## CTHT_0069820, Pyruvate dehydrogenase E1 component subunit alpha, mitochondrial in Chaetomium thermophilum

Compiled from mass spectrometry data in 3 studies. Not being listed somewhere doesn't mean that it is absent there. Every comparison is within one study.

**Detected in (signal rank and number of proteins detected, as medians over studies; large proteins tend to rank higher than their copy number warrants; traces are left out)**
* mycelium [#210 of 3700 (1 study)]
* cultured cells [#290 of 5000 (1 study)]

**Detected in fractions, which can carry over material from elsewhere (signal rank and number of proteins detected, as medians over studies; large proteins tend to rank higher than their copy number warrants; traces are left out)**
* cultured cells, high-molecular-weight SEC fractions [#280 of 3000 (1 study)]